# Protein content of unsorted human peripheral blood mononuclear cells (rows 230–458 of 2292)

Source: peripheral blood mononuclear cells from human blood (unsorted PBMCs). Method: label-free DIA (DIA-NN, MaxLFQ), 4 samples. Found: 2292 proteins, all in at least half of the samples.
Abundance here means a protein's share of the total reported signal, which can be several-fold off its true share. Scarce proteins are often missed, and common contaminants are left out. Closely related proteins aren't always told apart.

T-complex protein 1 subunit theta (CCT8) [P50990]: 0.06%; Small ribosomal subunit protein uS10 (RPS20) [P60866]: 0.06%; Large ribosomal subunit protein eL30 (RPL30) [P62888]: 0.06%; Ribonuclease inhibitor (RNH1) [P13489]: 0.059%; Ras GTPase-activating-like protein IQGAP1 (IQGAP1) [P46940]: 0.059%; Tropomyosin alpha-4 chain (TPM4) [P67936]: 0.059%; Pro-interleukin-16 (IL16) [Q14005]: 0.059%; Aconitate hydratase, mitochondrial (ACO2) [Q99798]: 0.059%.
Cathepsin D (CTSD) [P07339]: 0.059%; Peptidyl-prolyl cis-trans isomerase B (PPIB) [P23284]: 0.059%; ADP-ribosylation factor 3 (ARF3/ARF1) [P61204]: 0.059%; Large ribosomal subunit protein uL13 (RPL13A) [P40429]: 0.058%; Calpain small subunit 1 (CAPNS1) [P04632]: 0.058%; Adenylate kinase 2, mitochondrial (AK2) [P54819]: 0.058%; Ubiquitin-like modifier-activating enzyme 1 (UBA1) [P22314]: 0.058%; Zyxin (ZYX) [Q15942]: 0.058%.
Tripeptidyl-peptidase 1 (TPP1) [O14773]: 0.058%; T-complex protein 1 subunit epsilon (CCT5) [P48643]: 0.057%; Testin (TES) [Q9UGI8]: 0.057%; Heterochromatin protein 1-binding protein 3 (HP1BP3) [Q5SSJ5]: 0.057%; Isocitrate dehydrogenase [NADP] cytoplasmic (IDH1) [O75874]: 0.057%; T-complex protein 1 subunit alpha (TCP1) [P17987]: 0.056%; Reticulon-4 (RTN4) [Q9NQC3]: 0.055%; Isocitrate dehydrogenase [NADP], mitochondrial (IDH2) [P48735]: 0.055%.
Histone H2A.Z (H2AZ1/H2AZ2) [P0C0S5]: 0.055%; Leukotriene A-4 hydrolase (LTA4H) [P09960]: 0.054%; Zinc-alpha-2-glycoprotein (AZGP1) [P25311]: 0.054%; 3-ketoacyl-CoA thiolase, mitochondrial (ACAA2) [P42765]: 0.054%; Prohibitin 1 (PHB1) [P35232]: 0.054%; Serpin B10 (SERPINB10) [P48595]: 0.054%; Splicing factor U2AF 35 kDa subunit (U2AF1) [Q01081]: 0.053%; Calponin-2 (CNN2) [Q99439]: 0.053%.
Synaptic vesicle membrane protein VAT-1 homolog (VAT1) [Q99536]: 0.053%; Annexin A11 (ANXA11) [P50995]: 0.053%; Actin-related protein 2/3 complex subunit 5 (ARPC5) [O15511]: 0.053%; Na(+)/H(+) exchange regulatory cofactor NHE-RF1 (NHERF1) [O14745]: 0.053%; Proteasome subunit alpha type-7 (PSMA7) [O14818]: 0.052%; High mobility group protein HMG-I/HMG-Y (HMGA1) [P17096]: 0.052%; Small ribosomal subunit protein uS4 (RPS9) [P46781]: 0.052%; DAZ-associated protein 1 (DAZAP1) [Q96EP5]: 0.052%.
Phosphatidylinositol 5-phosphate 4-kinase type-2 alpha (PIP4K2A) [P48426]: 0.051%; Cytochrome b-c1 complex subunit 2, mitochondrial (UQCRC2) [P22695]: 0.051%; Large ribosomal subunit protein uL5 (RPL11) [P62913]: 0.051%; Alpha-actinin-1 (ACTN1) [P12814]: 0.051%; Large ribosomal subunit protein uL16 (RPL10) [P27635]: 0.051%; Elongation factor 1-delta (EEF1D) [P29692]: 0.051%; Polypyrimidine tract-binding protein 1 (PTBP1) [P26599]: 0.05%; Tyrosine-protein phosphatase non-receptor type 6 (PTPN6) [P29350]: 0.05%.
Glutathione reductase, mitochondrial (GSR) [P00390]: 0.05%; Neutral alpha-glucosidase AB (GANAB) [Q14697]: 0.05%; Large ribosomal subunit protein eL6 (RPL6) [Q02878]: 0.05%; Transforming protein RhoA (RHOA) [P61586]: 0.05%; S-formylglutathione hydrolase (ESD) [P10768]: 0.05%; Arachidonate 5-lipoxygenase-activating protein (ALOX5AP) [P20292]: 0.049%; RNA-binding motif protein, X chromosome (RBMX) [P38159]: 0.049%; Acylamino-acid-releasing enzyme (APEH) [P13798]: 0.049%.
Proteasome subunit beta type-9 (PSMB9) [P28065]: 0.049%; Large ribosomal subunit protein uL4 (RPL4) [P36578]: 0.049%; Large ribosomal subunit protein uL22 (RPL17) [P18621]: 0.049%; Parkinson disease protein 7 (PARK7) [Q99497]: 0.049%; Programmed cell death protein 4 (PDCD4) [Q53EL6]: 0.049%; Golgi-associated plant pathogenesis-related protein 1 (GLIPR2) [Q9H4G4]: 0.048%; Small ribosomal subunit protein uS17 (RPS11) [P62280]: 0.048%; Protein disulfide-isomerase A6 (PDIA6) [Q15084]: 0.048%.
Non-selective voltage-gated ion channel VDAC2 (VDAC2) [P45880]: 0.048%; Endoplasmic reticulum resident protein 29 (ERP29) [P30040]: 0.048%; KH domain-containing, RNA-binding, signal transduction-associated protein 1 (KHDRBS1) [Q07666]: 0.048%; Large ribosomal subunit protein uL10 (RPLP0) [P05388]: 0.048%; T-complex protein 1 subunit delta (CCT4) [P50991]: 0.048%; Succinate dehydrogenase [ubiquinone] flavoprotein subunit, mitochondrial (SDHA) [P31040]: 0.047%; Large ribosomal subunit protein eL27 (RPL27) [P61353]: 0.047%; Far upstream element-binding protein 1 (FUBP1) [Q96AE4]: 0.047%.
Integrin alpha-M (ITGAM) [P11215]: 0.047%; Large ribosomal subunit protein eL33 (RPL35A) [P18077]: 0.047%; Ras-related protein Rab-8B (RAB8B) [Q92930]: 0.047%; Stress-70 protein, mitochondrial (HSPA9) [P38646]: 0.046%; Large ribosomal subunit protein eL15 (RPL15) [P61313]: 0.046%; Trifunctional enzyme subunit beta, mitochondrial (HADHB) [P55084]: 0.046%; Eukaryotic translation initiation factor 3 subunit G (EIF3G) [O75821]: 0.046%; Proliferation-associated protein 2G4 (PA2G4) [Q9UQ80]: 0.045%.
T-complex protein 1 subunit beta (CCT2) [P78371]: 0.045%; Pre-mRNA-processing factor 19 (PRPF19) [Q9UMS4]: 0.045%; HLA class I histocompatibility antigen, A alpha chain (HLA-A) [P04439]: 0.045%; Histone H1.10 (H1-10) [Q92522]: 0.045%; Stress-induced-phosphoprotein 1 (STIP1) [P31948]: 0.045%; Nucleolar protein 58 (NOP58) [Q9Y2X3]: 0.045%; Transitional endoplasmic reticulum ATPase (VCP) [P55072]: 0.044%; Poly [ADP-ribose] polymerase 1 (PARP1) [P09874]: 0.044%.
Serrate RNA effector molecule homolog (SRRT) [Q9BXP5]: 0.044%; U5 small nuclear ribonucleoprotein 200 kDa helicase (SNRNP200) [O75643]: 0.044%; CYFIP-related Rac1 interactor B (CYRIB) [Q9NUQ9]: 0.044%; Cytochrome c oxidase subunit 2 (MT-CO2) [P00403]: 0.044%; ATP-dependent RNA helicase A (DHX9) [Q08211]: 0.044%; Collagen alpha-1(VI) chain (COL6A1) [P12109]: 0.043%; Calnexin (CANX) [P27824]: 0.043%; Cytochrome c oxidase subunit 4 isoform 1, mitochondrial (COX4I1) [P13073]: 0.043%.
Dihydropyrimidinase-related protein 2 (DPYSL2) [Q16555]: 0.043%; ATP-dependent 6-phosphofructokinase, liver type (PFKL) [P17858]: 0.043%; GTPase IMAP family member 1 (GIMAP1) [Q8WWP7]: 0.043%; Septin-9 (SEPTIN9) [Q9UHD8]: 0.043%; High mobility group protein B3 (HMGB3) [O15347]: 0.043%; EF-hand domain-containing protein D2 (EFHD2) [Q96C19]: 0.042%; Ras-related protein Rab-7a (RAB7A) [P51149]: 0.042%; V-type proton ATPase catalytic subunit A (ATP6V1A) [P38606]: 0.042%.
Protein RCC2 (RCC2) [Q9P258]: 0.041%; Major vault protein (MVP) [Q14764]: 0.041%; Glycogen phosphorylase, liver form (PYGL) [P06737]: 0.041%; Large ribosomal subunit protein uL1 (RPL10A) [P62906]: 0.041%; Small ribosomal subunit protein uS13 (RPS18) [P62269]: 0.041%; Cytosolic non-specific dipeptidase (CNDP2) [Q96KP4]: 0.041%; Hsc70-interacting protein (ST13) [P50502]: 0.04%; Nucleoside diphosphate kinase A (NME1) [P15531]: 0.04%.
Eukaryotic translation initiation factor 2 subunit 3 (EIF2S3) [P41091]: 0.04%; Large ribosomal subunit protein uL24 (RPL26) [P61254]: 0.04%; Actin nucleation-promoting factor WAS (WAS) [P42768]: 0.04%; Solute carrier family 2, facilitated glucose transporter member 3 (SLC2A3) [P11169]: 0.04%; Small ribosomal subunit protein uS5 (RPS2) [P15880]: 0.04%; Ras-related protein Rab-5C (RAB5C) [P51148]: 0.04%; X-ray repair cross-complementing protein 5 (XRCC5) [P13010]: 0.039%; Large ribosomal subunit protein uL23 (RPL23A) [P62750]: 0.039%.
Tyrosine-protein kinase Fer (FER) [P16591]: 0.039%; Gamma-glutamylcyclotransferase (GGCT) [O75223]: 0.039%; Bridging integrator 2 (BIN2) [Q9UBW5]: 0.039%; HLA class I histocompatibility antigen, C alpha chain (HLA-C) [P10321]: 0.039%; Prostaglandin E synthase 3 (PTGES3) [Q15185]: 0.039%; Serine/threonine-protein phosphatase PP1-alpha catalytic subunit (PPP1CA) [P62136]: 0.039%; BTB/POZ domain-containing protein KCTD12 (KCTD12) [Q96CX2]: 0.039%; Phosphopentomutase (PGM2) [Q96G03]: 0.039%.
Eukaryotic translation initiation factor 6 (EIF6) [P56537]: 0.038%; Neutrophil cytosol factor 2 (NCF2) [P19878]: 0.038%; Hexokinase-1 (HK1) [P19367]: 0.038%; Septin-6 (SEPTIN6) [Q14141]: 0.038%; Sulfide:quinone oxidoreductase, mitochondrial (SQOR) [Q9Y6N5]: 0.038%; Cell division control protein 42 homolog (CDC42) [P60953]: 0.038%; Heterogeneous nuclear ribonucleoprotein A0 (HNRNPA0) [Q13151]: 0.038%; Sideroflexin-1 (SFXN1) [Q9H9B4]: 0.038%.
Protein mago nashi homolog (MAGOH/MAGOHB) [P61326]: 0.038%; Eukaryotic translation initiation factor 2 subunit 1 (EIF2S1) [P05198]: 0.038%; Heterogeneous nuclear ribonucleoprotein F (HNRNPF) [P52597]: 0.038%; Heterogeneous nuclear ribonucleoprotein U-like protein 2 (HNRNPUL2) [Q1KMD3]: 0.038%; Proteasome subunit alpha type-4 (PSMA4) [P25789]: 0.038%; rRNA 2'-O-methyltransferase fibrillarin (FBL) [P22087]: 0.038%; B-cell receptor-associated protein 31 (BCAP31) [P51572]: 0.037%; Glutamine amidotransferase-like class 1 domain-containing protein 3, mitochondrial (GATD3) [P0DPI2]: 0.037%.
Adipocyte plasma membrane-associated protein (APMAP) [Q9HDC9]: 0.037%; RNA-binding protein 3 (RBM3) [P98179]: 0.037%; Heterogeneous nuclear ribonucleoprotein A/B (HNRNPAB) [Q99729]: 0.037%; Acidic leucine-rich nuclear phosphoprotein 32 family member B (ANP32B) [Q92688]: 0.037%; Small ribosomal subunit protein uS15 (RPS13) [P62277]: 0.037%; Translocon-associated protein subunit alpha (SSR1) [P43307]: 0.037%; Serine/arginine-rich splicing factor 1 (SRSF1) [Q07955]: 0.037%; 14-3-3 protein eta (YWHAH) [Q04917]: 0.037%.
Large ribosomal subunit protein uL3 (RPL3) [P39023]: 0.036%; Cathepsin Z (CTSZ) [Q9UBR2]: 0.036%; Methyl-CpG-binding protein 2 (MECP2) [P51608]: 0.036%; Prohibitin-2 (PHB2) [Q99623]: 0.036%; Fumarate hydratase, mitochondrial (FH) [P07954]: 0.036%; Core histone macro-H2A.1 (MACROH2A1) [O75367]: 0.035%; Eukaryotic translation initiation factor 3 subunit C (EIF3C) [Q99613]: 0.035%; Glutathione S-transferase kappa 1 (GSTK1) [Q9Y2Q3]: 0.035%.
DNA-dependent protein kinase catalytic subunit (PRKDC) [P78527]: 0.035%; Interleukin enhancer-binding factor 3 (ILF3) [Q12906]: 0.034%; Adenosine 5'-monophosphoramidase HINT1 (HINT1) [P49773]: 0.034%; Cathepsin B (CTSB) [P07858]: 0.034%; Spliceosome RNA helicase DDX39B (DDX39B) [Q13838]: 0.034%; Beta-hexosaminidase subunit beta (HEXB) [P07686]: 0.034%; Non-selective voltage-gated ion channel VDAC1 (VDAC1) [P21796]: 0.034%; Ena/VASP-like protein (EVL) [Q9UI08]: 0.034%.
RNA-binding protein Raly (RALY) [Q9UKM9]: 0.034%; Purine nucleoside phosphorylase (PNP) [P00491]: 0.034%; Non-histone chromosomal protein HMG-14 (HMGN1) [P05114]: 0.034%; Eukaryotic translation initiation factor 4B (EIF4B) [P23588]: 0.033%; Nascent polypeptide-associated complex subunit alpha, muscle-specific form (NACA) [E9PAV3]: 0.033%; Lymphocyte cytosolic protein 2 (LCP2) [Q13094]: 0.033%; Large ribosomal subunit protein eL14 (RPL14) [P50914]: 0.033%; Amyloid beta A4 precursor protein-binding family B member 1-interacting protein (APBB1IP) [Q7Z5R6]: 0.033%.
Eukaryotic initiation factor 4A-III (EIF4A3) [P38919]: 0.033%; Stomatin (STOM) [P27105]: 0.033%; Hsp90 co-chaperone Cdc37 (CDC37) [Q16543]: 0.033%; Proteasome subunit beta type-10 (PSMB10) [P40306]: 0.033%; Splicing factor 3B subunit 3 (SF3B3) [Q15393]: 0.033%; Very long-chain specific acyl-CoA dehydrogenase, mitochondrial (ACADVL) [P49748]: 0.033%; Non-POU domain-containing octamer-binding protein (NONO) [Q15233]: 0.033%; Arf-GAP with coiled-coil, ANK repeat and PH domain-containing protein 1 (ACAP1) [Q15027]: 0.032%.
Unconventional myosin-Ig (MYO1G) [B0I1T2]: 0.032%; EH domain-containing protein 1 (EHD1) [Q9H4M9]: 0.032%; Voltage-gated hydrogen channel 1 (HVCN1) [Q96D96]: 0.032%; V-type proton ATPase subunit B, brain isoform (ATP6V1B2) [P21281]: 0.032%; Lupus La protein (SSB) [P05455]: 0.032%; 2,4-dienoyl-CoA reductase [(3E)-enoyl-CoA-producing], mitochondrial (DECR1) [Q16698]: 0.032%; Proteasome activator complex subunit 2 (PSME2) [Q9UL46]: 0.032%; Single-stranded DNA-binding protein, mitochondrial (SSBP1) [Q04837]: 0.031%.
10 kDa heat shock protein, mitochondrial (HSPE1) [P61604]: 0.031%; Fibulin-1 (FBLN1) [P23142]: 0.031%; NudC domain-containing protein 2 (NUDCD2) [Q8WVJ2]: 0.031%; PRA1 family protein 3 (ARL6IP5) [O75915]: 0.031%; Transcription elongation factor A protein 1 (TCEA1) [P23193]: 0.031%; Cytochrome b-c1 complex subunit Rieske, mitochondrial (UQCRFS1) [P47985]: 0.031%; ATP synthase F(1) complex subunit gamma, mitochondrial (ATP5F1C) [P36542]: 0.031%; Aminopeptidase B (RNPEP) [Q9H4A4]: 0.031%.
Tyrosine-protein kinase Lyn (LYN) [P07948]: 0.031%; Torsin-1A-interacting protein 1 (TOR1AIP1) [Q5JTV8]: 0.031%; Delta(14)-sterol reductase LBR (LBR) [Q14739]: 0.031%; Nucleosome assembly protein 1-like 4 (NAP1L4) [Q99733]: 0.031%; Large ribosomal subunit protein uL14 (RPL23) [P62829]: 0.031%; 26S proteasome non-ATPase regulatory subunit 2 (PSMD2) [Q13200]: 0.031%; Protein disulfide-isomerase A4 (PDIA4) [P13667]: 0.031%; Formin-like protein 1 (FMNL1) [O95466]: 0.031%.
Adenosylhomocysteinase (AHCY) [P23526]: 0.031%; Electron transfer flavoprotein subunit alpha, mitochondrial (ETFA) [P13804]: 0.031%; Small ribosomal subunit protein uS12 (RPS23) [P62266]: 0.03%; T-complex protein 1 subunit eta (CCT7) [Q99832]: 0.03%; cAMP-dependent protein kinase catalytic subunit alpha (PRKACA) [P17612]: 0.03%; Proteasome subunit alpha type-5 (PSMA5) [P28066]: 0.03%; Carbonyl reductase [NADPH] 1 (CBR1) [P16152]: 0.03%; Chaperone Ric-8A (RIC8A) [Q9NPQ8]: 0.03%.
Signal-induced proliferation-associated protein 1 (SIPA1) [Q96FS4]: 0.03%; Protein S100-A4 (S100A4) [P26447]: 0.03%; RNA-splicing ligase RtcB homolog (RTCB) [Q9Y3I0]: 0.03%; Trifunctional enzyme subunit alpha, mitochondrial (HADHA) [P40939]: 0.03%; Myeloblastin (PRTN3) [P24158]: 0.03%; Protein PAXX (PAXX) [Q9BUH6]: 0.03%; Growth factor receptor-bound protein 2 (GRB2) [P62993]: 0.03%; 4-trimethylaminobutyraldehyde dehydrogenase (ALDH9A1) [P49189]: 0.03%.
Spectrin alpha chain, non-erythrocytic 1 (SPTAN1) [Q13813]: 0.03%; Spectrin beta chain, non-erythrocytic 1 (SPTBN1) [Q01082]: 0.03%; Guanine nucleotide-binding protein G(i) subunit alpha-3 (GNAI3) [P08754]: 0.03%; Signal transducer and activator of transcription 1-alpha/beta (STAT1) [P42224]: 0.029%; Tryptophan--tRNA ligase, cytoplasmic (WARS1) [P23381]: 0.029%.